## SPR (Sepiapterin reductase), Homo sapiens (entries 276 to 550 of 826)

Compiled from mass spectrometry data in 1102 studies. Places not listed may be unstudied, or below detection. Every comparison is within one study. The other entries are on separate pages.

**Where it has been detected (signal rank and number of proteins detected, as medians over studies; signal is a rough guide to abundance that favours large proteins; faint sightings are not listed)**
  cancer-associated fibroblasts [rank 1900 of 6700 (2 studies, 960 to 2800)]
  occipital artery [rank 1500 of 4200 (1 study)]
  RD cells [rank 2000 of 7700 (2 studies, 1500 to 2500)]
  U-87 MG cells [rank 2000 of 7400 (3 studies, 1200 to 3600)]
  MDA-MB-436 cells [rank 930 of 1600 (1 study)]
  Huh7 cells (Homo sapiens with Severe acute respiratory syndrome coronavirus 2) [rank 1800 of 5900 (2 studies, 1500 to 2100)]
  HPAC cells [rank 1100 of 2400 (3 studies, 1000 to 1300)]
  K029A cells [rank 1900 of 6600 (1 study)]
  293T cells (Homo sapiens with Severe acute respiratory syndrome coronavirus 2) [rank 2000 of 7600 (1 study)]
  SNU-C5 cells [rank 2100 of 8000 (1 study)]
  H1975 cells [rank 1300 of 3000 (1 study)]
  PC-3 and PC-3M cells [rank 1200 of 2600 (1 study)]
  meningioma [rank 1100 of 2100 (1 study)]
  MDA-MB-231 cells [rank 1600 of 4900 (30 studies, middle half 1200 to 1800)]
  HUVEC [rank 1900 of 6500 (5 studies, 1600 to 2300)]
  nasal mucosa [rank 1500 of 4000 (1 study)]
  anus [rank 1200 of 2600 (1 study)]
  monocyte-derived mature dendritic cells [rank 1500 of 3900 (1 study)]
  dermis [rank 1200 of 2500 (2 studies, 820 to 1600)]
  A549-ACE2 cells [rank 1800 of 5700 (3 studies, 940 to 2800)]
  H226 cells [rank 1300 of 3100 (1 study)]
  brain [rank 1700 of 4900 (4 studies, 1600 to 2300)]
  exocrine pancreas parenchyma [rank 1200 of 2500 (1 study)]
  LPS141 cells [rank 2000 of 6600 (1 study)]
  MCF7-TR cells [rank 1300 of 3100 (1 study)]
  bile duct [rank 1600 of 4600 (1 study)]
  iPSC-derived microglia [rank 1700 of 4800 (4 studies, 1000 to 2400)]
  HCC1937 cells [rank 1500 of 4100 (1 study)]
  brain endothelial cells [rank 2200 of 8500 (1 study)]
  NCI-H838 cells [rank 1400 of 3100 (1 study)]
  Caki-1 cells [rank 1200 of 2300 (2 studies, 630 to 1700)]
  pericytes (Homo sapiens with Severe acute respiratory syndrome coronavirus 2) [rank 2000 of 6500 (1 study)]
  MelJuSo cells [rank 1700 of 5000 (2 studies, 1100 to 2400)]
  PANC-1 and stellate cell co-culture [rank 1100 of 2200 (1 study)]
  colon organoids [rank 1400 of 3300 (3 studies, 560 to 2100)]
  Huh7 cells (Homo sapiens with MERS coronavirus) [rank 2000 of 6900 (1 study)]
  glomerulus [rank 1100 of 1900 (3 studies, 1000 to 2300)]
  143B cells [rank 1700 of 4500 (1 study)]
  THP-1 cells (Homo sapiens with Semliki Forest virus) [rank 1700 of 4900 (1 study)]
  BT40 cells [rank 1700 of 4600 (1 study)]
  placenta barrier model [rank 2100 of 7000 (1 study)]
  frontal cortex [rank 1500 of 3700 (5 studies, 1100 to 1900)]
  SK-OV-3 cells [rank 1600 of 4400 (4 studies, 1400 to 2400)]
  coronary artery endothelial cells [rank 1600 of 3900 (4 studies, 1200 to 1900)]
  OCI-AML5 cells [rank 1900 of 5900 (1 study)]
  SCaBER cells [rank 1800 of 5400 (1 study)]
  mesenchymal stem cells [rank 2000 of 6300 (3 studies, 1700 to 2700)]
  pericytes (Homo sapiens with Human immunodeficiency virus 1 with Severe acute respiratory syndrome coronavirus 2) [rank 2000 of 6500 (1 study)]
  monocyte-derived macrophages [rank 1600 of 4300 (9 studies, middle half 1100 to 1900)]
  UM-UC-3 cells [rank 1600 of 4100 (2 studies, 1400 to 1800)]
  pancreatic tumor [rank 2300 of 8200 (2 studies, 1800 to 2700)]
  urothelial cells [rank 2200 of 7500 (1 study)]
  MOLM-13 cells [rank 1700 of 4800 (4 studies, 1200 to 2700)]
  parietal cortex [rank 1500 of 3700 (1 study)]
  MUTZ-3 cells [rank 1600 of 4200 (1 study)]
  UMRC-2 cells [rank 1200 of 2400 (1 study)]
  Ewing sarcoma xenograft tumors (Homo sapiens with Mus musculus) [rank 1900 of 5600 (1 study)]
  SUIT-2 cells [rank 1200 of 2300 (2 studies, 1100 to 1400)]
  Tig120 fibroblasts [rank 1500 of 3500 (1 study)]
  HaCaT cells [rank 1800 of 4900 (6 studies, 770 to 2100)]
  glioblastoma primary cells [rank 1400 of 3200 (1 study)]
  stem cell-derived islets [rank 1700 of 4700 (1 study)]
  RPE1 cells [rank 1700 of 4600 (3 studies, 1600 to 2000)]
  urothelial cells (Homo sapiens with BK polyomavirus) [rank 2200 of 7500 (1 study)]
  KGN cells [rank 1600 of 4100 (3 studies, 1500 to 2400)]
  U251 cells [rank 1900 of 5400 (3 studies, 1300 to 2000)]
  intestine [rank 1300 of 2600 (1 study)]
  breast [rank 1300 of 2600 (5 studies, 710 to 2200)]
  Jurkat cells [rank 2100 of 6700 (12 studies, middle half 1800 to 3200)]
  MV4-11 cells [rank 2100 of 6300 (6 studies, 1600 to 2500)]
  thyroid gland [rank 1600 of 4000 (3 studies, 800 to 1700)]
  iPSC-derived retinal pigment epithelium [rank 2300 of 7600 (1 study)]
  H460 cells [rank 1800 of 4800 (2 studies)]
  KM12 cells [rank 1900 of 5500 (2 studies, 1700 to 2100)]
  sonicate fluid [rank 1400 of 2700 (1 study)]
  293T cells [rank 1900 of 5400 (2 studies, 1800 to 2000)]
  HaCaT cells (Homo sapiens with Human alphaherpesvirus 1) [rank 2000 of 5800 (1 study)]
  perirhinal cortex [rank 1800 of 4900 (1 study)]
  SiHa cells (Homo sapiens with Human papillomavirus type 16) [rank 1600 of 3900 (1 study)]
  HT-1080 cells [rank 1900 of 5000 (5 studies, 1100 to 2800)]
  NUGC-4 cells [rank 1300 of 2300 (1 study)]
  ovarian carcinoma [rank 1800 of 4400 (1 study)]
  MEG-01 cells [rank 2300 of 7300 (2 studies, 1900 to 2600)]
  hepatic stellate cells [rank 2100 of 6400 (1 study)]
  Hep3B2.1-7 cells [rank 2200 of 6600 (1 study)]
  kidney tubular epithelial cells [rank 2500 of 9200 (1 study)]
  SW1990 cells [rank 2200 of 7000 (1 study)]
  bone marrow mesenchymal stromal cells [rank 1900 of 4800 (2 studies, 1300 to 2400)]
  QH cells [rank 1600 of 3500 (1 study)]
  HPAF-II cells [rank 1400 of 2700 (3 studies, 640 to 2500)]
  hippocampus [rank 1700 of 4200 (3 studies, 1500 to 1800)]
  HK-2 cells (Homo sapiens with Severe acute respiratory syndrome coronavirus 2) [rank 1800 of 4300 (1 study)]
  OV81.2 cells [rank 2300 of 7200 (1 study)]
  valve interstitial cells [rank 2400 of 7600 (1 study)]
  testis [rank 2000 of 5700 (1 study)]
  OCI-AML2 cells [rank 2000 of 5200 (2 studies, 1600 to 2400)]
  temporal artery [rank 1800 of 4200 (1 study)]
  pancreatic duct-like organoids [rank 1900 of 5200 (2 studies, 1900 to 2000)]
  tear fluid [rank 1500 of 3100 (3 studies, 1100 to 1700)]
  LNCaP AI cells [rank 2200 of 6700 (1 study)]
  JeKo-1 cells [rank 2000 of 5500 (1 study)]
  AMO-1 cells [rank 2000 of 5300 (1 study)]
  brown adipocytes [rank 1500 of 3100 (1 study)]
  HEL92.1.7 cells [rank 2100 of 5800 (1 study)]
  HFFF-TERT fibroblasts (Homo sapiens with human cytomegalovirus) [rank 2100 of 5800 (1 study)]
  ML-2 cells [rank 2100 of 5800 (1 study)]
  HMEC-1 cells [rank 1600 of 3300 (1 study)]
  gastric tumor stroma [rank 1100 of 1500 (1 study)]
  skeletal muscle myotubes [rank 1600 of 3400 (2 studies)]
  A375 cells [rank 2100 of 6000 (13 studies, middle half 1600 to 2400)]
  lung alveoli [rank 1100 of 1700 (1 study)]
  RH36 cells [rank 1800 of 4300 (1 study)]
  HEK293T cells [rank 2000 of 5400 (39 studies, middle half 1700 to 2500)]
  coronary artery smooth muscle cells [rank 1700 of 3600 (2 studies, 1300 to 2000)]
  epithelium overlying fibroblastic foci [rank 1400 of 2500 (1 study)]
  JSQ-3 cells [rank 1600 of 3300 (1 study)]
  luminal progenitor cells [rank 2100 of 5800 (1 study)]
  granulosa cells [rank 1900 of 4600 (3 studies, 1600 to 2500)]
  endothelial cells [rank 1900 of 4300 (1 study)]
  metastatic tumor [rank 1300 of 2100 (1 study)]
  monocyte-derived mature dendritic cells (Homo sapiens with Human alphaherpesvirus 1) [rank 1800 of 3900 (1 study)]
  patient-derived glioblastoma cells [rank 1800 of 4100 (1 study)]
  diffuse intrinsic pontine glioma cells [rank 1700 of 3800 (1 study)]
  monocyte-derived mature dendritic cells (Homo sapiens with Human alphaherpesvirus 2) [rank 1800 of 3900 (1 study)]
  pericytes [rank 2300 of 6500 (1 study)]
  mature monocyte-derived dendritic cells (Homo sapiens with human herpesvirus 1) [rank 1800 of 3800 (1 study)]
  prefrontal cortex [rank 2600 of 8500 (1 study)]
  aortic endothelial cells [rank 2200 of 6100 (2 studies, 1900 to 2600)]
  AML cells [rank 2300 of 6200 (2 studies, 2000 to 2500)]
  decidua [rank 1200 of 1900 (1 study)]
  K562 cells [rank 2200 of 6000 (18 studies, middle half 2000 to 2600)]
  dental pulp stem cells [rank 1900 of 4400 (1 study)]
  SNU-387 cells [rank 2300 of 6300 (2 studies, 1500 to 3100)]
  mature monocyte-derived dendritic cells (Homo sapiens with human herpesvirus 2) [rank 1800 of 3800 (1 study)]
  bronchoalveolar lavage fluid [rank 1300 of 2000 (3 studies, 1100 to 1700)]
  VL-17A cells [rank 2300 of 6100 (1 study)]
  ovary [rank 1700 of 3600 (2 studies, 960 to 2500)]
  brain microvascular endothelial cells [rank 2000 of 4900 (5 studies, 1700 to 2200)]
  RPTEC/TERT1 cells [rank 1700 of 3300 (2 studies, 1300 to 2000)]
  MEL202 R625G-DEG cells [rank 2600 of 7900 (1 study)]
  NB4 cells [rank 2100 of 4900 (2 studies, 1700 to 2400)]
  SKOV3-IP1 cells [rank 2300 of 6300 (1 study)]
  olfactory bulb [rank 1500 of 2700 (1 study)]
  dermal fibroblasts [rank 2200 of 5700 (8 studies, middle half 2100 to 3400)]
  ES-2 cells [rank 2100 of 4800 (1 study)]
  umbilical vein endothelial cells [rank 2200 of 5600 (4 studies, 1300 to 3000)]
  SW480 and SW620 cells [rank 1800 of 3700 (1 study)]
  MRC-5 cells [rank 2300 of 5900 (1 study)]
  trigeminal ganglion [rank 1400 of 2300 (1 study)]
  A375R cells [rank 2200 of 5600 (1 study)]
  entorhinal cortex [rank 2100 of 4800 (1 study)]
  N/TERT keratinocytes [rank 2100 of 4700 (1 study)]
  ileum [rank 1800 of 3500 (1 study)]
  WM-266-4 cells [rank 1500 of 2500 (1 study)]
  Ewing sarcoma cells [rank 2600 of 7300 (1 study)]
  brainstem [rank 1900 of 4000 (1 study)]
  skull bone marrow [rank 2000 of 4300 (1 study)]
  NALM-6 cells [rank 2700 of 8100 (1 study)]
  glioblastoma cells [rank 2500 of 6800 (4 studies, 1500 to 3900)]
  QBI-293 cells [rank 2500 of 7000 (1 study)]
  PeTa cells [rank 1900 of 3700 (1 study)]
  MFM223 and MDA-MB-231 cells [rank 2500 of 6900 (1 study)]
  ERα-CALUX cells [rank 2100 of 4700 (1 study)]
  skin fibroblasts [rank 1900 of 4000 (6 studies, 1300 to 2600)]
  SQ20B cells [rank 1700 of 3200 (1 study)]
  MCF7 and T47D cells [rank 2600 of 7400 (1 study)]
  ARPE-19 cells [rank 2500 of 6600 (2 studies, 2200 to 2700)]
  MRC-5 cells (Homo sapiens with Simian adenovirus Y25 with Severe acute respiratory syndrome coronavirus 2) [rank 2400 of 5900 (1 study)]
  hTERT RPE-1 cells [rank 2700 of 7800 (2 studies, 2100 to 3300)]
  THP-1 macrophages (Homo sapiens with Vaccinia virus) [rank 2600 of 7200 (1 study)]
  MDA-MB-415 cells [rank 2000 of 4000 (1 study)]
  ovarian clear cell carcinoma cells [rank 2400 of 6100 (1 study)]
  THP-1 macrophages [rank 2200 of 4900 (7 studies, 1000 to 2800)]
  Merkel cell carcinoma xenograft tumor (Homo sapiens with Mus musculus) [rank 3200 of 11000 (1 study)]
  HFFF2 cells [rank 2500 of 6700 (1 study)]
  LM2 cells [rank 2700 of 7400 (1 study)]
  A1847 cells [rank 2100 of 4400 (1 study)]
  temporal lobe [rank 1900 of 3800 (1 study)]
  SKM-1 cells [rank 2400 of 6000 (1 study)]
  HEK293 cells [rank 2600 of 6800 (37 studies, middle half 1800 to 3300)]
  proximal tubular epithelial cells [rank 2500 of 6400 (1 study)]
  liver sinusoidal endothelial cells [rank 2600 of 6800 (1 study)]
  hepatic progenitor cells [rank 1800 of 3400 (1 study)]
  HFFF-TERT fibroblasts [rank 2600 of 6900 (2 studies, 2000 to 3200)]
  PLB-985 cells [rank 2400 of 5900 (1 study)]
  CaOV3 cells [rank 2300 of 5000 (1 study)]
  HL-60 cells [rank 2400 of 5700 (3 studies, 1400 to 2900)]
  SK-N-SH cells (Homo sapiens with Severe acute respiratory syndrome coronavirus 2) [rank 2200 of 4600 (1 study)]
  HFFF-TERT fibroblasts (Homo sapiens with Human betaherpesvirus 5) [rank 2700 of 7000 (2 studies, 1900 to 3500)]
  cultured breast cell line [rank 2700 of 6900 (1 study)]
  synovial membrane [rank 2700 of 7000 (1 study)]
  THP-1 cells [rank 2400 of 5500 (10 studies, middle half 1700 to 2500)]
  SUM159PT cells [rank 2400 of 5600 (5 studies, 980 to 3300)]
  HFF-1 cells (Homo sapiens with Human betaherpesvirus 5) [rank 2300 of 5100 (1 study)]
  stem cell-derived cardiomyocyte aggregates [rank 2000 of 4000 (1 study)]
  lentoid bodies [rank 3000 of 8700 (1 study)]
  KMS-34 cells [rank 2200 of 4700 (1 study)]
  carotid atherosclerotic plaque [rank 2200 of 4400 (1 study)]
  HFFF-TERT fibroblasts (Homo sapiens with Vaccinia virus) [rank 2700 of 6900 (2 studies, 2200 to 3300)]
  SCC61 cells [rank 1900 of 3300 (1 study)]
  WM239A cells [rank 2800 of 7200 (1 study)]
  JHOC-5 cells [rank 2700 of 6900 (2 studies, 2600 to 2900)]
  OCI-AML3 cells [rank 2200 of 4300 (3 studies, 1500 to 2200)]
  T-REx-293 cells [rank 3100 of 8900 (1 study)]
  melanoma tumor [rank 1700 of 2700 (1 study)]
  OPM-2 cells [rank 3000 of 8100 (1 study)]
  HFF-1 cells [rank 2400 of 5400 (3 studies, 1900 to 2600)]
  myoblasts (Homo sapiens with Zika virus) [rank 1900 of 3300 (1 study)]
  transplanted colon organoids [rank 2300 of 4700 (1 study)]
  osteosarcoma cells [rank 2800 of 7100 (1 study)]
  EGI-1 cells [rank 2600 of 5800 (1 study)]
  skin tumor [rank 2700 of 6500 (1 study)]
  HBEC3-KT cells [rank 2300 of 4600 (1 study)]
  bone marrow stromal stem cells [rank 2100 of 3700 (1 study)]
  meninges [rank 1900 of 3100 (1 study)]
  tumor [rank 2700 of 6200 (1 study)]
  CHME3 cells [rank 2100 of 3800 (1 study)]
  cerebellum [rank 2000 of 3600 (2 studies, 1700 to 2400)]
  KM12L4a cells [rank 2600 of 5600 (1 study)]
  SH-SY5Y cells [rank 3000 of 7500 (12 studies, middle half 2600 to 3700)]
  esophageal epithelium [rank 1700 of 2500 (1 study)]
  MM.1S cells [rank 2700 of 6100 (6 studies, 1300 to 3200)]
  BT-549 cells [rank 2600 of 5900 (4 studies, 1300 to 3900)]
  BeWo b30 cells [rank 2000 of 3300 (1 study)]
  imBMEP-A cells [rank 2100 of 3500 (1 study)]
  stratum corneum [rank 2100 of 3500 (1 study)]
  HAP1 cells [rank 2900 of 7000 (12 studies, middle half 2300 to 3100)]
  Ishikawa cells [rank 2600 of 5400 (2 studies, 2100 to 3000)]
  internal thoracic artery endothelial cells [rank 1900 of 3000 (1 study)]
  OMM2.3 cells [rank 2000 of 3300 (1 study)]
  high-grade glioma [rank 2400 of 4600 (1 study)]
  KBM-7 cells [rank 3000 of 7500 (1 study)]
  HGEK-16 gingival keratinocytes (Homo sapiens with Aggregatibacter actinomycetemcomitans) [rank 2000 of 3300 (1 study)]
  KG-1 cells [rank 2700 of 6000 (1 study)]
  ACH-3P cells [rank 1800 of 2600 (1 study)]
  muscle-tendon tissue [rank 1900 of 3000 (1 study)]
  keratinocytes [rank 2300 of 4300 (3 studies, 1700 to 2500)]
  LP-1 cells [rank 3200 of 8100 (1 study)]
  premotor cortex [rank 2100 of 3700 (1 study)]
  SU.86.86 cells [rank 3200 of 7900 (1 study)]
  MD55A3 cells [rank 3100 of 7700 (1 study)]
  circulating osteoprogenitor cells [rank 1900 of 2900 (1 study)]
  HMC3 cells [rank 3200 of 8100 (2 studies, 2600 to 3800)]
  cardiac fibroblasts [rank 2200 of 3900 (1 study)]
  RC-K8 cells [rank 3200 of 7800 (1 study)]
  epidermis of skin equivalent [rank 2200 of 3700 (1 study)]
  ECRF24 cells [rank 2100 of 3300 (1 study)]
  92-1 cells [rank 2000 of 2900 (1 study)]
  myoblasts [rank 2100 of 3400 (1 study)]
  SIG-M5 cells [rank 2800 of 5800 (1 study)]
  osteoblasts [rank 3100 of 7100 (1 study)]
  HEK293 Flp-In cells [rank 3400 of 8400 (1 study)]
  AC16 cells [rank 3000 of 6500 (2 studies, 2700 to 3200)]
  HEK293A cells [rank 2400 of 4400 (1 study)]
  foreskin fibroblasts [rank 3100 of 7200 (1 study)]
  glioma stem cells [rank 3400 of 8500 (2 studies, 1900 to 4900)]
  Huh7 xenograft tumor (Homo sapiens with Mus musculus) [rank 2500 of 4400 (1 study)]
  astrocytes (Homo sapiens with Human immunodeficiency virus 1 with Severe acute respiratory syndrome coronavirus 2) [rank 2800 of 5600 (1 study)]
  iPSC-derived endothelial cells [rank 3000 of 6700 (1 study)]
  dentate gyrus [rank 2600 of 4900 (1 study)]
  SK-N-BE(2) cells [rank 3100 of 6800 (2 studies, 2100 to 4000)]
  sensorimotor cortex [rank 2100 of 3200 (1 study)]
  tumor pericytes [rank 2800 of 5600 (1 study)]
  cytotrophoblast progenitor cells [rank 2000 of 2900 (1 study)]
  DKFZ-BT40 cells [rank 2800 of 5600 (1 study)]
  mesangial cells [rank 3100 of 6800 (1 study)]
  SNU-423 cells [rank 3100 of 6600 (1 study)]
  astrocytes (Homo sapiens with Severe acute respiratory syndrome coronavirus 2) [rank 2800 of 5600 (1 study)]
  lymphoma cell lines [rank 3600 of 9100 (1 study)]
  NB1 cells [rank 3500 of 8300 (2 studies, 3300 to 3700)]
  blood platelets [rank 2500 of 4100 (1 study)]
  astrocytes [rank 2900 of 5600 (1 study)]
  U937 cells [rank 3200 of 6800 (2 studies, 3000 to 3300)]
  HPNE cells [rank 2700 of 4900 (1 study)]
  meibomian gland carcinoma cells [rank 2400 of 3800 (1 study)]